Uncharacterized protein (TCDM_05710) in Trypanosoma cruzi [V5AY06]

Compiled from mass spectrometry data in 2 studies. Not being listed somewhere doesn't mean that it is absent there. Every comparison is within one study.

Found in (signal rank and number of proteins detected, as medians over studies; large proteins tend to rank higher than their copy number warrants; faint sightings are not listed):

- cultured cells | no. 1100 of 3500 (2 studies, 930 to 1300)

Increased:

- metacyclic trypomastigotes vs epimastigotes, in Trypanosoma cruzi Sylvio X10 metacyclic trypomastigotes purified from culture vs Trypanosoma cruzi Sylvio X10 epimastigotes from axenic culture: 3.4× (n=4)
- cell-derived trypomastigotes vs epimastigotes, in Trypanosoma cruzi Sylvio X10 cell culture-derived trypomastigotes from infected H9-C2 cardiomyocyte cultures vs Trypanosoma cruzi Sylvio X10 epimastigotes from axenic culture: 2.4× (n=4)